TCDM_04784 (RNA helicase) in Trypanosoma cruzi [V5BPT8]

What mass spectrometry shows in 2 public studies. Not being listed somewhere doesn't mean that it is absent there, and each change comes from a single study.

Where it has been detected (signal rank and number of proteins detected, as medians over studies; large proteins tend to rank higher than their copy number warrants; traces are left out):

cultured cells (Trypanosoma cruzi with Rattus norvegicus) [rank 1400 of 3100 (1 study)]
cultured cells [rank 1500 of 3400 (2 studies, 1100 to 1900)]

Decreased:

metacyclic trypomastigotes vs epimastigotes [Trypanosoma cruzi Sylvio X10 metacyclic trypomastigotes purified from culture vs Trypanosoma cruzi Sylvio X10 epimastigotes from axenic culture]: 1.6-fold (n=4)
amastigotes vs epimastigotes [Trypanosoma cruzi Sylvio X10 amastigotes purified from infected H9-C2 cardiomyocyte cultures vs Trypanosoma cruzi Sylvio X10 epimastigotes from axenic culture]: 1.5-fold (n=4)